# 12(13)-EpODE

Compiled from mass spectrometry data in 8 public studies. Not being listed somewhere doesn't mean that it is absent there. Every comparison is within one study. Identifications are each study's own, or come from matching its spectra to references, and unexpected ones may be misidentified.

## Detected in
* blood plasma (Homo sapiens) [3 studies]
* corpus luteum (Bos taurus) [1 study]
* bronchoalveolar lavage fluid (Macaca mulatta) [1 study]
* blood plasma (Macaca mulatta) [1 study]
* left lung (Macaca mulatta) [1 study]
* right lung (Macaca mulatta) [1 study]
* trachea (Macaca mulatta) [1 study]
* adipose tissue (Mus musculus) [1 study]
* blood plasma (Mus musculus) [1 study]
* blood plasma (Ovis aries) [1 study]
* adipose tissue (Ovis aries) [1 study]

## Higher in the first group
* NAFLD vs healthy control [blood plasma of adult humans]: 3.2x (n=18)

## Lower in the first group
* coconut oil high-fat diet vs chow diet [blood plasma of male C57BL/6N mice fed for 24 weeks]: 4.8x (n=4)